== CTHT_0058870 Guanine nucleotide exchange factor synembryn-like protein, Chaetomium thermophilum [G0SCZ0] ==

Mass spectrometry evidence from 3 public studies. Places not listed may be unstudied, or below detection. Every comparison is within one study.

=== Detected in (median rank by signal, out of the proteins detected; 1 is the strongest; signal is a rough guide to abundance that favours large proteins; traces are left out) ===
mycelium	no. 530 of 3700 (1 study)
cultured cells	no. 2500 of 5000 (1 study)

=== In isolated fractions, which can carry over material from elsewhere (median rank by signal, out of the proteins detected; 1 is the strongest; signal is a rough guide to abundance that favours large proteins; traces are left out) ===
cultured cells, high-molecular-weight SEC fractions	no. 520 of 3000 (1 study)